# A0A286ZNH2, Glutathione S-transferase in Sus scrofa

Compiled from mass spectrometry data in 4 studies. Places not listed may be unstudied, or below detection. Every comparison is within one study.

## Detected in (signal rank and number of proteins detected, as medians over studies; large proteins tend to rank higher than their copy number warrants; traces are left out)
- duodenum — rank 130 of 3500 (1 study)
- stomach pylorus — rank 200 of 3000 (1 study)
- fermented sausage (Sus scrofa with Lactococcus lactis) — rank 270 of 1900 (1 study)
- pituitary gland — rank 750 of 6400 (1 study)
- jejunum — rank 660 of 3500 (1 study)
- stomach fundus — rank 840 of 2400 (1 study)
- ileum — rank 1100 of 3300 (1 study)
- proximal colon — rank 1400 of 3500 (1 study)
- heart left ventricle — rank 2100 of 3500 (1 study)

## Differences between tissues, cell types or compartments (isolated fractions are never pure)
- jejunum vs proximal colon, in gastrointestinal mucus of adult pig: 1.9x higher (n=3)